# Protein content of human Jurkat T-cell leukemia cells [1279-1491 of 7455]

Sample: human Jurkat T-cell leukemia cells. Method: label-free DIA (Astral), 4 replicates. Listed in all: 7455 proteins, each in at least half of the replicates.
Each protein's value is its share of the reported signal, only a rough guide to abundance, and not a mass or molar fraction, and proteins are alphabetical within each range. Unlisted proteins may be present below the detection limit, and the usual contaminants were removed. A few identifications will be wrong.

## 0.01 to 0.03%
Gene	Protein
ACACA	Acetyl-CoA carboxylase 1
ACIN1	Apoptotic chromatin condensation inducer in the nucleus
ACO1	Cytoplasmic aconitate hydratase
ACSL3	Fatty acid CoA ligase Acsl3
ADRM1	Proteasomal ubiquitin receptor ADRM1
ADSS2	Adenylosuccinate synthetase isozyme 2
AHNAK	Neuroblast differentiation-associated protein AHNAK
AP2S1	AP-2 complex subunit sigma
APRT	Adenine phosphoribosyltransferase
ARF6	ADP-ribosylation factor 6
ARL1	ADP-ribosylation factor-like protein 1
ARPP19	cAMP-regulated phosphoprotein 19
BAG6	Large proline-rich protein BAG6
BANF1	Barrier-to-autointegration factor
BAZ1B	Tyrosine-protein kinase BAZ1B
BCAT1	Branched-chain-amino-acid aminotransferase, cytosolic
BICD2	Protein bicaudal D homolog 2
BIN2	Bridging integrator 2
BYSL	Bystin
CALU	Calumenin
CAMK4	Calcium/calmodulin-dependent protein kinase type IV
CCDC47	PAT complex subunit CCDC47
CCNK	Cyclin-K
CDC73	Parafibromin
CELF2	CUGBP Elav-like family member 2
COPS2	COP9 signalosome complex subunit 2
COPS3	COP9 signalosome complex subunit 3
COPS5	COP9 signalosome complex subunit 5
COPS6	COP9 signalosome complex subunit 6
CPNE3	Copine-3
CPSF7	Cleavage and polyadenylation specificity factor subunit 7
CRKL	Crk-like protein
CRYZ	Quinone oxidoreductase
CSNK2A1	Casein kinase II subunit alpha
CSRP1	Cysteine and glycine-rich protein 1
CTNNBL1	Beta-catenin-like protein 1
CTR9	RNA polymerase-associated protein CTR9 homolog
CWC15	Spliceosome-associated protein CWC15 homolog
DCTN1	Dynactin subunit 1
DDI2	Protein DDI1 homolog 2
DDX23	Probable ATP-dependent RNA helicase DDX23
DEF6	Differentially expressed in FDCP 6 homolog
DFFA	DNA fragmentation factor subunit alpha
DIMT1	Dimethyladenosine transferase
DLST	Dihydrolipoyllysine-residue succinyltransferase component of 2-oxoglutarate dehydrogenase complex, mitochondrial
DNM2	Dynamin-2
DNMT1	DNA (cytosine-5)-methyltransferase 1
ECI2	Enoyl-CoA delta isomerase 2
ERGIC1	Endoplasmic reticulum-Golgi intermediate compartment protein 1
ERI3	ERI1 exoribonuclease 3
ESYT2	Extended synaptotagmin-2
EXOSC4	Exosome complex component RRP41
EXOSC7	Exosome complex component RRP42
EXOSC9	Exosome complex component RRP45
FECH	Ferrochelatase, mitochondrial
FLII	Protein flightless-1 homolog
GABARAP	Gamma-aminobutyric acid receptor-associated protein
GCN1	Stalled ribosome sensor GCN1
GDI1	Rab GDP dissociation inhibitor alpha
GGH	Gamma-glutamyl hydrolase
GLG1	Golgi apparatus protein 1
GMDS	GDP-mannose 4,6 dehydratase
GMPPB	Mannose-1-phosphate guanylyltransferase catalytic subunit beta
GNAS	Guanine nucleotide-binding protein G(s) subunit alpha isoforms XLas
GNL3	Guanine nucleotide-binding protein-like 3
GNL3L	Guanine nucleotide-binding protein-like 3-like protein
GRHPR	Glyoxylate reductase/hydroxypyruvate reductase
GRWD1	Glutamate-rich WD repeat-containing protein 1
H2BC12L	Histone H2B type F-S
HBS1L	HBS1-like protein
HCLS1	Hematopoietic lineage cell-specific protein
HDGFL2	Hepatoma-derived growth factor-related protein 2
HDHD5	Haloacid dehalogenase-like hydrolase domain-containing 5
HK2	Hexokinase-2
HMGN5	High mobility group nucleosome-binding domain-containing protein 5
HSPA14	Heat shock 70 kDa protein 14
HSPA1L/HSPA1A/HSPA1B	Heat shock 70 kDa protein 1-like
HUWE1	E3 ubiquitin-protein ligase HUWE1
IARS2	Isoleucine--tRNA ligase, mitochondrial
IGF2BP1	Insulin-like growth factor 2 mRNA-binding protein 1
IKZF1	DNA-binding protein Ikaros
IST1	IST1 homolog
ITPA	Inosine triphosphate pyrophosphatase
IVD	Isovaleryl-CoA dehydrogenase, mitochondrial
JAGN1	Protein jagunal homolog 1
KIF11	Kinesin-like protein KIF11
KIF2A	Kinesin-like protein KIF2A
KTN1	Kinectin
LANCL1	Glutathione S-transferase LANCL1
LARP1	La-related protein 1
LCMT1	Leucine carboxyl methyltransferase 1
LLPH	Protein LLP homolog
LSG1	Large subunit GTPase 1 homolog
LSM14A	Protein LSM14 homolog A
LSM2	U6 snRNA-associated Sm-like protein LSm2
LSS	Lanosterol synthase
MANF	Mesencephalic astrocyte-derived neurotrophic factor
MAP4	Microtubule-associated protein 4
METTL5	rRNA N(6)-adenosine-methyltransferase METTL5
MOV10	Helicase MOV-10
MPHOSPH10	U3 small nucleolar ribonucleoprotein protein MPP10
MRPS28	Small ribosomal subunit protein bS1m
NAE1	NEDD8-activating enzyme E1 regulatory subunit
NDUFA13	NADH dehydrogenase [ubiquinone] 1 alpha subcomplex subunit 13
NDUFA4	Cytochrome c oxidase subunit NDUFA4
NDUFA6	NADH dehydrogenase [ubiquinone] 1 alpha subcomplex subunit 6
NIT2	Omega-amidase NIT2
NPLOC4	Nuclear protein localization protein 4 homolog
NRDC	Nardilysin
NTPCR	Cancer-related nucleoside-triphosphatase
NUCB2	Nucleobindin-2
NUP133	Nuclear pore complex protein Nup133
NUP205	Nuclear pore complex protein Nup205
OSBP	Oxysterol-binding protein 1
PACSIN2	Protein kinase C and casein kinase substrate in neurons protein 2
PAFAH1B1	Platelet-activating factor acetylhydrolase IB subunit beta
PDS5B	Sister chromatid cohesion protein PDS5 homolog B
PFKL	ATP-dependent 6-phosphofructokinase, liver type
PGM1	Phosphoglucomutase-1
PLRG1	Pleiotropic regulator 1
PML	Protein PML
PNPT1	Polyribonucleotide nucleotidyltransferase 1, mitochondrial
POLR2A	DNA-directed RNA polymerase II subunit RPB1
POLR2B	DNA-directed RNA polymerase II subunit RPB2
POLR2E	DNA-directed RNA polymerases I, II, and III subunit RPABC1
POLR2H	DNA-directed RNA polymerases I, II, and III subunit RPABC3
PPIH	Peptidyl-prolyl cis-trans isomerase H
PPP2R1B	Serine/threonine-protein phosphatase 2A 65 kDa regulatory subunit A beta isoform
PPP2R5D	Serine/threonine-protein phosphatase 2A 56 kDa regulatory subunit delta isoform
PRPS2	Ribose-phosphate pyrophosphokinase 2
PSMD3	26S proteasome non-ATPase regulatory subunit 3
PSMD5	26S proteasome non-ATPase regulatory subunit 5
PTPN11	Tyrosine-protein phosphatase non-receptor type 11
PWP1	Periodic tryptophan protein 1 homolog
PYGB	Glycogen phosphorylase, brain form
RAB6A	Ras-related protein Rab-6A
RAE1	mRNA export factor RAE1
RANBP2	E3 SUMO-protein ligase RanBP2
RBM28	RNA-binding protein 28
RDH14	Retinol dehydrogenase 14
REXO2	Oligoribonuclease, mitochondrial
RIOK1	Serine/threonine-protein kinase RIO1
RNASEH2A	Ribonuclease H2 subunit A
RNMT	mRNA cap guanine-N(7) methyltransferase
RO60	RNA-binding protein RO60
RPS27L	Ribosomal protein eS27-like
RRP1B	Ribosomal RNA processing protein 1 homolog B
SART1	U4/U6.U5 tri-snRNP-associated protein 1
SART3	Spliceosome associated factor 3, U4/U6 recycling protein
SCO1	Protein SCO1 homolog, mitochondrial
SGTA	Small glutamine-rich tetratricopeptide repeat-containing protein alpha
SLTM	SAFB-like transcription modulator
SMARCE1	SWI/SNF-related matrix-associated actin-dependent regulator of chromatin subfamily E member 1
SMC1A	Structural maintenance of chromosomes protein 1A
SNRPE	Small nuclear ribonucleoprotein E
SNX12	Sorting nexin-12
SNX2	Sorting nexin-2
SNX5	Sorting nexin-5
SSR1	Translocon-associated protein subunit alpha
STAT1	Signal transducer and activator of transcription 1-alpha/beta
STAT3	Signal transducer and activator of transcription 3
TBL1XR1	F-box-like/WD repeat-containing protein TBL1XR1
TFAM	Transcription factor A, mitochondrial
THOC2	THO complex subunit 2
TM7SF2	Delta(14)-sterol reductase TM7SF2
TMA16	Translation machinery-associated protein 16
TMCO1	Calcium load-activated calcium channel
TMPO	Lamina-associated polypeptide 2, isoform alpha
TNPO3	Transportin-3
TOMM34	Mitochondrial import receptor subunit TOM34
TRA2A	Transformer-2 protein homolog alpha
TRIM25	E3 ubiquitin/ISG15 ligase TRIM25
TRMT10C	tRNA methyltransferase 10 homolog C
TSNAX	Translin-associated protein X
TXLNA	Alpha-taxilin
UBA2	SUMO-activating enzyme subunit 2
UBA6	Ubiquitin-like modifier-activating enzyme 6
UBQLN1	Ubiquilin-1
UCHL3	Ubiquitin carboxyl-terminal hydrolase isozyme L3
UGGT1	UDP-glucose:glycoprotein glucosyltransferase 1
USP14	Ubiquitin carboxyl-terminal hydrolase 14
VPS16	Vacuolar protein sorting-associated protein 16 homolog
VPS25	Vacuolar protein-sorting-associated protein 25
WDR77	Methylosome protein WDR77
WNK1	Serine/threonine-protein kinase WNK1
ZC3HAV1L	Zinc finger CCCH-type antiviral protein 1-like

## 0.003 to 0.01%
Gene	Protein
ASMTL	Probable bifunctional dTTP/UTP pyrophosphatase/methyltransferase protein
ATP5IF1	ATPase inhibitor, mitochondrial
CFAP20	Cilia- and flagella-associated protein 20
CUL2	Cullin-2
DCXR	L-xylulose reductase
DDX24	ATP-dependent RNA helicase DDX24
DDX42	ATP-dependent RNA helicase DDX42
GNAI3	Guanine nucleotide-binding protein G(i) subunit alpha-3
HAGH	Hydroxyacylglutathione hydrolase, mitochondrial
HIBCH	3-hydroxyisobutyryl-CoA hydrolase, mitochondrial
HSPA1A/HSPA1B	Heat shock 70 kDa protein 1A
NAXD	ATP-dependent (S)-NAD(P)H-hydrate dehydratase
NDUFS3	NADH dehydrogenase [ubiquinone] iron-sulfur protein 3, mitochondrial
NOC3L	Nucleolar complex protein 3 homolog
NOL7	U3 small nucleolar RNA-associated protein NOL7
NSDHL	Sterol-4-alpha-carboxylate 3-dehydrogenase, decarboxylating
NUDCD1	NudC domain-containing protein 1
NUDCD2	NudC domain-containing protein 2
OSTF1	Osteoclast-stimulating factor 1
POLRMT	DNA-directed RNA polymerase, mitochondrial
PRKCA	Protein kinase C alpha type
STAU2	Double-stranded RNA-binding protein Staufen homolog 2
SURF6	Surfeit locus protein 6
TBC1D15	TBC1 domain family member 15
UFL1	E3 UFM1-protein ligase 1
WBP2	WW domain-binding protein 2
XAB2	Pre-mRNA-splicing factor SYF1